FMOGS-OX2 (Flavin-containing monooxygenase FMO GS-OX2) in Arabidopsis thaliana

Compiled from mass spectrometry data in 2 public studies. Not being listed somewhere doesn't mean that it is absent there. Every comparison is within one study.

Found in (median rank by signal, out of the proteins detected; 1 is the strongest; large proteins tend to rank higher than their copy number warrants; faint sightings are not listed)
leaf epidermis; #1500 of 3700 (1 study)
leaf epidermis (Arabidopsis thaliana with Fusarium graminearum); #1900 of 3600 (1 study)

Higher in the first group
nitrogen starvation vs control with nitrogen, in atg5 knockout, in Arabidopsis thaliana plants: quantified only in atg5 N starvation (n=4)
nitrogen starvation vs control with nitrogen, in atg7 knockout, in Arabidopsis thaliana plants: quantified only in atg7 N starvation (n=4)
nitrogen starvation vs control with nitrogen, in atg8 nine-gene mutant, in Arabidopsis thaliana plants: quantified only in atg8 N starvation (n=4)